# Tb927.8.2820 (hypothetical protein, conserved), Trypanosoma brucei

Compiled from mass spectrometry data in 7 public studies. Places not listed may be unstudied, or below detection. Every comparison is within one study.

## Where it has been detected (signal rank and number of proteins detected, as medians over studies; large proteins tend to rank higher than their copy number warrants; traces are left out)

• bloodstream form [rank 620 of 3900 (1 study)]
• cultured cells [rank 990 of 3700 (4 studies, 810 to 1800)]

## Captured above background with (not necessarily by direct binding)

• PABP1-TurboID pull-down vs untagged wild-type control — streptavidin pull-downs of biotinylated proteins from Trypanosoma brucei bloodstream-form cells — quantified only in PABP1 bait (n=3)
• CARP3-BirA* proximity labelling vs control — streptavidin pull-downs from Trypanosoma brucei bloodstream forms — 2.4× (n=3)
• ALPH1-TurboID (endogenous) vs parental cells without TurboID — streptavidin pull-downs from procyclic Trypanosoma brucei cells — quantified only in ALPH1 endogenous (n=2)
• CMGC kinase-TurboID vs parental cells without TurboID — streptavidin pull-downs from procyclic Trypanosoma brucei cells — quantified only in CMGC kinase bait (n=3)